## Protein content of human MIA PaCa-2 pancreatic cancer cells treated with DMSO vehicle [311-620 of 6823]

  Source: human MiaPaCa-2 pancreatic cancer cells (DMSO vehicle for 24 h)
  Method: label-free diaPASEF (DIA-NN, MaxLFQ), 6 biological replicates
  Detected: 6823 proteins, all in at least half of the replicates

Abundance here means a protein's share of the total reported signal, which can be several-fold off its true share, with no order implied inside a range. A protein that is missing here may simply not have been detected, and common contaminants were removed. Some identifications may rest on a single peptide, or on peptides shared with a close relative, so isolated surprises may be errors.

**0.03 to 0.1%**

| Gene | Protein name |
| --- | --- |
| AARS1 | Alanine--tRNA ligase, cytoplasmic |
| ACLY | ATP-citrate synthase |
| ACOT7 | Cytosolic acyl coenzyme A thioester hydrolase |
| ACOT9 | Acyl-coenzyme A thioesterase 9, mitochondrial |
| ACTBL2 | Beta-actin-like protein 2 |
| ACTN1 | Alpha-actinin-1 |
| ACTR2 | Actin-related protein 2 |
| ACTR3 | Actin-related protein 3 |
| ADH5 | Alcohol dehydrogenase class-3 |
| AHSA1 | Activator of 90 kDa heat shock protein ATPase homolog 1 |
| AIFM1 | Apoptosis-inducing factor 1, mitochondrial |
| AK2 | Adenylate kinase 2, mitochondrial |
| ALYREF | THO complex subunit 4 |
| ANXA6 | Annexin A6 |
| APMAP | Adipocyte plasma membrane-associated protein |
| ARCN1 | Coatomer subunit delta |
| ARF1 | ADP-ribosylation factor 1 |
| ARHGDIA | Rho GDP-dissociation inhibitor 1 |
| ARPC2 | Actin-related protein 2/3 complex subunit 2 |
| ARPC4 | Actin-related protein 2/3 complex subunit 4 |
| ASNS | Asparagine synthetase [glutamine-hydrolyzing] |
| ATAD3B/ATAD3A | ATPase family AAA domain-containing protein 3B |
| ATP2A2 | Sarcoplasmic/endoplasmic reticulum calcium ATPase 2 |
| ATP5F1C | ATP synthase F(1) complex subunit gamma, mitochondrial |
| ATP5PB | ATP synthase peripheral stalk subunit b, mitochondrial |
| ATP5PO | ATP synthase peripheral stalk subunit OSCP, mitochondrial |
| BCAP31 | B-cell receptor-associated protein 31 |
| BRIX1 | Ribosome biogenesis protein BRX1 homolog |
| BZW1/BZW2 | eIF5-mimic protein 2 |
| CACYBP | Calcyclin-binding protein |
| CAD | Multifunctional protein CAD |
| CALM1/CALM2/CALM3 | Calmodulin-1 |
| CAPN2 | Calpain-2 catalytic subunit |
| CAPNS1/CAPNS2 | Calpain small subunit 1 |
| CAPZA1 | F-actin-capping protein subunit alpha-1 |
| CAPZA2/CAPZA1 | F-actin-capping protein subunit alpha-2 |
| CAVIN1 | Caveolae-associated protein 1 |
| CBR1 | Carbonyl reductase [NADPH] 1 |
| CCT7 | T-complex protein 1 subunit eta |
| CD9 | CD9 antigen |
| CDC37 | Hsp90 co-chaperone Cdc37 |
| CDV3 | Protein CDV3 homolog |
| CLIC4 | Chloride intracellular channel protein 4 |
| CMPK1 | UMP-CMP kinase |
| CNDP2 | Cytosolic non-specific dipeptidase |
| COX4I1 | Cytochrome c oxidase subunit 4 isoform 1, mitochondrial |
| CSE1L | Exportin-2 |
| CYB5B | Cytochrome b5 type B |
| CYB5R3 | NADH-cytochrome b5 reductase 3 |
| CYC1 | Cytochrome c1, heme protein, mitochondrial |
| DARS1 | Aspartate--tRNA ligase, cytoplasmic |
| DDOST | Dolichyl-diphosphooligosaccharide--protein glycosyltransferase 48 kDa subunit |
| DDT | D-dopachrome decarboxylase |
| DDX17 | Probable ATP-dependent RNA helicase DDX17 |
| DDX39B | Spliceosome RNA helicase DDX39B |
| DDX3X | ATP-dependent RNA helicase DDX3X |
| DDX50/DDX21 | ATP-dependent RNA helicase DDX50 |
| DLD | Dihydrolipoyl dehydrogenase, mitochondrial |
| DSTN | Destrin |
| DYNC1H1 | Cytoplasmic dynein 1 heavy chain 1 |
| EBNA1BP2 | Probable rRNA-processing protein EBP2 |
| EBP | 3-beta-hydroxysteroid-Delta(8),Delta(7)-isomerase |
| EIF1AX | Eukaryotic translation initiation factor 1A, X-chromosomal |
| EIF1B/EIF1 | Eukaryotic translation initiation factor 1b |
| EIF2S1 | Eukaryotic translation initiation factor 2 subunit 1 |
| EIF2S2 | Eukaryotic translation initiation factor 2 subunit 2 |
| EIF2S3 | Eukaryotic translation initiation factor 2 subunit 3 |
| EIF3I | Eukaryotic translation initiation factor 3 subunit I |
| EIF3L | Eukaryotic translation initiation factor 3 subunit L |
| EIF4G1 | Eukaryotic translation initiation factor 4 gamma 1 |
| EIF4G3/EIF4G1 | Eukaryotic translation initiation factor 4 gamma 3 |
| EIF4H | Eukaryotic translation initiation factor 4H |
| EIF5B | Eukaryotic translation initiation factor 5B |
| EMD | Emerin |
| EPRS1 | Bifunctional glutamate/proline--tRNA ligase |
| ETF1 | Eukaryotic peptide chain release factor subunit 1 |
| ETFA | Electron transfer flavoprotein subunit alpha, mitochondrial |
| ETFB | Electron transfer flavoprotein subunit beta |
| EWSR1 | RNA-binding protein EWS |
| FARSA | Phenylalanine--tRNA ligase alpha subunit |
| FARSB | Phenylalanine--tRNA ligase beta subunit |
| FASN | Fatty acid synthase |
| FAU | Ubiquitin-like FUBI-ribosomal protein eS30 fusion protein |
| FDPS | Farnesyl pyrophosphate synthase |
| FKBP4 | Peptidyl-prolyl cis-trans isomerase FKBP4 |
| FUBP1 | Far upstream element-binding protein 1 |
| G3BP1/G3BP2 | Ras GTPase-activating protein-binding protein 1 |
| GART | Trifunctional purine biosynthetic protein adenosine-3 |
| GHITM | Growth hormone-inducible transmembrane protein |
| GLRX3 | Glutaredoxin-3 |
| GLUD1 | Glutamate dehydrogenase 1, mitochondrial |
| GMPS | GMP synthase [glutamine-hydrolyzing] |
| GNB3/GNB1/GNB2/… | Guanine nucleotide-binding protein G(I)/G(S)/G(T) subunit beta-3 |
| GNPDA1 | Glucosamine-6-phosphate deaminase 1 |
| GOT1 | Aspartate aminotransferase, cytoplasmic |
| GPRC5A | Retinoic acid-induced protein 3 |
| GSTO1 | Glutathione S-transferase omega-1 |
| GTSE1 | G2 and S phase-expressed protein 1 |
| H1-2 | Histone H1.2 |
| HDGF | Hepatoma-derived growth factor |
| HELZ2 | 3'-5' exoribonuclease HELZ2 |
| HEXB | Beta-hexosaminidase subunit beta |
| HMGB2 | High mobility group protein B2 |
| HNRNPF | Heterogeneous nuclear ribonucleoprotein F |
| HNRNPH3 | Heterogeneous nuclear ribonucleoprotein H3 |
| HNRNPL | Heterogeneous nuclear ribonucleoprotein L |
| HP1BP3 | Heterochromatin protein 1-binding protein 3 |
| HSD17B12 | Very-long-chain 3-oxoacyl-CoA reductase |
| HSP90AB4P | Putative heat shock protein HSP 90-beta 4 |
| HSPA4 | Heat shock 70 kDa protein 4 |
| HSPA6 | Heat shock 70 kDa protein 6 |
| HSPH1 | Heat shock protein 105 kDa |
| IARS1 | Isoleucine--tRNA ligase, cytoplasmic |
| ILF2 | Interleukin enhancer-binding factor 2 |
| IMMT | MICOS complex subunit MIC60 |
| IMPDH2 | Inosine-5'-monophosphate dehydrogenase 2 |
| IPO7 | Importin-7 |
| ITGB1 | Integrin beta-1 |
| KHDRBS1 | KH domain-containing, RNA-binding, signal transduction-associated protein 1 |
| KHSRP | Far upstream element-binding protein 2 |
| KPNB1 | Importin subunit beta-1 |
| LASP1 | LIM and SH3 domain protein 1 |
| LGALS3 | Galectin-3 |
| LMAN1 | Protein ERGIC-53 |
| LMAN2 | Vesicular integral-membrane protein VIP36 |
| LMNB1 | Lamin-B1 |
| LONP1 | Lon protease homolog, mitochondrial |
| MACROH2A1/MACROH2A2 | Core histone macro-H2A.1 |
| MAP4 | Microtubule-associated protein 4 |
| MATR3 | Matrin-3 |
| MSN | Moesin |
| MT-CO2 | Cytochrome c oxidase subunit 2 |
| MTHFD1 | C-1-tetrahydrofolate synthase, cytoplasmic |
| MTHFD2 | Bifunctional methylenetetrahydrofolate dehydrogenase/cyclohydrolase, mitochondrial |
| MUC16 | Mucin-16 |
| MYBBP1A | Myb-binding protein 1A |
| MYDGF | Myeloid-derived growth factor |
| MYH9/MYH10 | Myosin-9 |
| MYL12B/MYL12A | Myosin regulatory light chain 12B |
| NAMPT | Nicotinamide phosphoribosyltransferase |
| NANS | N-acetylneuraminate-9-phosphate synthase |
| NAP1L1 | Nucleosome assembly protein 1-like 1 |
| NASP | Nuclear autoantigenic sperm protein |
| NCEH1 | Neutral cholesterol ester hydrolase 1 |
| NHP2 | H/ACA ribonucleoprotein complex subunit 2 |
| NME2 | Nucleoside diphosphate kinase B |
| NOP56 | Nucleolar protein 56 |
| NOP58 | Nucleolar protein 58 |
| NPEPPS | Puromycin-sensitive aminopeptidase |
| NUCKS1 | Nuclear ubiquitous casein and cyclin-dependent kinase substrate 1 |
| OAT | Ornithine aminotransferase, mitochondrial |
| OLA1 | Obg-like ATPase 1 |
| PA2G4 | Proliferation-associated protein 2G4 |
| PABPC4 | Polyadenylate-binding protein 4 |
| PAFAH1B2 | Platelet-activating factor acetylhydrolase IB subunit alpha2 |
| PAICS | Bifunctional phosphoribosylaminoimidazole carboxylase/phosphoribosylaminoimidazole succinocarboxamide synthetase |
| PARP1 | Poly [ADP-ribose] polymerase 1 |
| PCBP1 | Poly(rC)-binding protein 1 |
| PCBP2 | Poly(rC)-binding protein 2 |
| PCNA | Proliferating cell nuclear antigen |
| PDAP1 | 28 kDa heat- and acid-stable phosphoprotein |
| PGD | 6-phosphogluconate dehydrogenase, decarboxylating |
| PHGDH | D-3-phosphoglycerate dehydrogenase |
| PLEC | Plectin |
| PLIN3 | Perilipin-3 |
| PLP2 | Proteolipid protein 2 |
| PMPCB/UQCRC1 | Mitochondrial-processing peptidase subunit beta |
| PPA2 | Inorganic pyrophosphatase 2, mitochondrial |
| PPP2R1A | Serine/threonine-protein phosphatase 2A 65 kDa regulatory subunit A alpha isoform |
| PRDX4 | Peroxiredoxin-4 |
| PRDX5 | Peroxiredoxin-5, mitochondrial |
| PRKDC | DNA-dependent protein kinase catalytic subunit |
| PRMT1 | Protein arginine N-methyltransferase 1 |
| PRPF19 | Pre-mRNA-processing factor 19 |
| PRSS3 | Trypsin-3 |
| PSMA2 | Proteasome subunit alpha type-2 |
| PSMA3 | Proteasome subunit alpha type-3 |
| PSMA4 | Proteasome subunit alpha type-4 |
| PSMA5 | Proteasome subunit alpha type-5 |
| PSMA6 | Proteasome subunit alpha type-6 |
| PSMB1 | Proteasome subunit beta type-1 |
| PSMB3 | Proteasome subunit beta type-3 |
| PSMB4 | Proteasome subunit beta type-4 |
| PSMB5 | Proteasome subunit beta type-5 |
| PSMB7 | Proteasome subunit beta type-7 |
| PSMC1 | 26S proteasome regulatory subunit 4 |
| PSMC2 | 26S proteasome regulatory subunit 7 |
| PSMC4/PSMC1/PSMC5 | 26S proteasome regulatory subunit 6B |
| PSMC5 | 26S proteasome regulatory subunit 8 |
| PSMD3 | 26S proteasome non-ATPase regulatory subunit 3 |
| PSME3 | Proteasome activator complex subunit 3 |
| PSPH | Phosphoserine phosphatase |
| PTGES3 | Prostaglandin E synthase 3 |
| PYCR1 | Pyrroline-5-carboxylate reductase 1, mitochondrial |
| RAB11B | Ras-related protein Rab-11B |
| RAB6A/RAB6B | Ras-related protein Rab-6A |
| RAD23B | UV excision repair protein RAD23 homolog B |
| RALA/RALB | Ras-related protein Ral-A |
| RALY | RNA-binding protein Raly |
| RANBP1 | Ran-specific GTPase-activating protein |
| RAP1B/RAP1A | Ras-related protein Rap-1b |
| RAP2B | Ras-related protein Rap-2b |
| RARS1 | Arginine--tRNA ligase, cytoplasmic |
| RBBP4/RBBP7 | Histone-binding protein RBBP4 |
| RBM8A | RNA-binding protein 8A |
| RBMX/RBMXL1 | RNA-binding motif protein, X chromosome |
| RCN1 | Reticulocalbin-1 |
| RNH1 | Ribonuclease inhibitor |
| RPL36 | Large ribosomal subunit protein eL36 |
| RPL36A/RPL36AL | Large ribosomal subunit protein eL42 |
| RPL39/RPL39P5 | Large ribosomal subunit protein eL39 |
| RPLP2 | Large ribosomal subunit protein P2 |
| RPN2 | Dolichyl-diphosphooligosaccharide--protein glycosyltransferase subunit 2 |
| RPS10 | Small ribosomal subunit protein eS10 |
| RPS17 | Small ribosomal subunit protein eS17 |
| RPS24 | Small ribosomal subunit protein eS24 |
| RPS26/RPS26P11 | Small ribosomal subunit protein eS26 |
| RPS27 | Small ribosomal subunit protein eS27 |
| RPS29 | Small ribosomal subunit protein uS14 |
| RSL1D1 | Ribosomal L1 domain-containing protein 1 |
| RTN3 | Reticulon-3 |
| S100A4 | Protein S100-A4 |
| SAR1A/SAR1B | Small COPII coat GTPase SAR1A |
| SARNP | SAP domain-containing ribonucleoprotein |
| SARS1 | Serine--tRNA ligase, cytoplasmic |
| SBDS | Ribosome maturation protein SBDS |
| SDHA | Succinate dehydrogenase [ubiquinone] flavoprotein subunit, mitochondrial |
| SEC61B | Protein transport protein Sec61 subunit beta |
| SERBP1 | SERPINE1 mRNA-binding protein 1 |
| SERPINB6 | Serpin B6 |
| SF3B3 | Splicing factor 3B subunit 3 |
| SFXN1 | Sideroflexin-1 |
| SHMT2 | Serine hydroxymethyltransferase, mitochondrial |
| SLC3A2 | Amino acid transporter heavy chain SLC3A2 |
| SLC7A5/SLC7A6 | Large neutral amino acids transporter small subunit 1 |
| SLIRP | SRA stem-loop-interacting RNA-binding protein, mitochondrial |
| SMC1A | Structural maintenance of chromosomes protein 1A |
| SMS | Spermine synthase |
| SND1 | Staphylococcal nuclease domain-containing protein 1 |
| SNRNP70 | U1 small nuclear ribonucleoprotein 70 kDa |
| SNRPB2/SNRPA | U2 small nuclear ribonucleoprotein B'' |
| SNRPD1 | Small nuclear ribonucleoprotein Sm D1 |
| SRM | Spermidine synthase |
| SRP14 | Signal recognition particle 14 kDa protein |
| SSR1 | Translocon-associated protein subunit alpha |
| SSR4 | Translocon-associated protein subunit delta |
| ST13 | Hsc70-interacting protein |
| STRAP | Serine-threonine kinase receptor-associated protein |
| SUB1 | Activated RNA polymerase II transcriptional coactivator p15 |
| SUMO1 | Small ubiquitin-related modifier 1 |
| SUMO3/SUMO2 | Small ubiquitin-related modifier 3 |
| SUN1 | SUN domain-containing protein 1 |
| TAGLN2 | Transgelin-2 |
| TARS1 | Threonine--tRNA ligase 1, cytoplasmic |
| TBL2 | Transducin beta-like protein 2 |
| TECR | Very-long-chain enoyl-CoA reductase |
| TIMM44 | Mitochondrial import inner membrane translocase subunit TIM44 |
| TMED10 | Transmembrane emp24 domain-containing protein 10 |
| TMED9 | Transmembrane emp24 domain-containing protein 9 |
| TOMM40 | Mitochondrial import receptor subunit TOM40 homolog |
| TOP1/TOP1MT | DNA topoisomerase 1 |
| TP63 | Tumor protein 63 |
| TPM3 | Tropomyosin alpha-3 chain |
| TRA2B | Transformer-2 protein homolog beta |
| TRIM28 | Transcription intermediary factor 1-beta |
| TRIP12 | E3 ubiquitin-protein ligase TRIP12 |
| TUBA4B | Tubulin-like protein alpha-4B |
| TUBB2A/TUBB2B | Tubulin beta-2A chain |
| TXNDC17 | Thioredoxin domain-containing protein 17 |
| TXNDC5 | Thioredoxin domain-containing protein 5 |
| TXNL1 | Thioredoxin-like protein 1 |
| TXNRD1 | Thioredoxin reductase 1, cytoplasmic |
| U2AF1 | Splicing factor U2AF 35 kDa subunit |
| U2AF2 | Splicing factor U2AF 65 kDa subunit |
| UBE2D3/UBE2D2 | Ubiquitin-conjugating enzyme E2 D3 |
| UBE2I | SUMO-conjugating enzyme UBC9 |
| UBE2L3 | Ubiquitin-conjugating enzyme E2 L3 |
| UBE2N | Ubiquitin-conjugating enzyme E2 N |
| UBE2V1/UBE2V2 | Ubiquitin-conjugating enzyme E2 variant 1 |
| USP14 | Ubiquitin carboxyl-terminal hydrolase 14 |
| VAT1 | Synaptic vesicle membrane protein VAT-1 homolog |
| VPS35 | Vacuolar protein sorting-associated protein 35 |
| WDR1 | WD repeat-containing protein 1 |
| YARS1 | Tyrosine--tRNA ligase, cytoplasmic |
| YBX3/YBX1 | Y-box-binding protein 3 |

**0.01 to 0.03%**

| Gene | Description |
| --- | --- |
| AP2B1 | AP-2 complex subunit beta |
| API5 | Apoptosis inhibitor 5 |
| DDX6 | Probable ATP-dependent RNA helicase DDX6 |
| EIF3E | Eukaryotic translation initiation factor 3 subunit E |
| FUBP3 | Far upstream element-binding protein 3 |
| HM13 | Signal peptide peptidase |
| HNRNPA0 | Heterogeneous nuclear ribonucleoprotein A0 |
| HPRT1 | Hypoxanthine-guanine phosphoribosyltransferase |
| IGF2BP3/IGF2BP2 | Insulin-like growth factor 2 mRNA-binding protein 3 |
| LAMP2 | Lysosome-associated membrane glycoprotein 2 |
| ME2/ME3 | NAD-dependent malic enzyme, mitochondrial |
| MGST1 | Microsomal glutathione S-transferase 1 |
| NUDC | Nuclear migration protein nudC |
| PUF60 | Poly(U)-binding-splicing factor PUF60 |
| RCC1 | Regulator of chromosome condensation |
| SERPINH1 | Serpin H1 |
| SQSTM1 | Sequestosome-1 |
| SRSF6 | Serine/arginine-rich splicing factor 6 |
| SSRP1 | FACT complex subunit SSRP1 |
| TBCK | TBC domain-containing protein kinase-like protein |
| TMEM33 | Transmembrane protein 33 |
| TPT1 | Translationally-controlled tumor protein |
| TSPO | Translocator protein |
| TUBB4B | Tubulin beta-4B chain |
| XPO1 | Exportin-1 |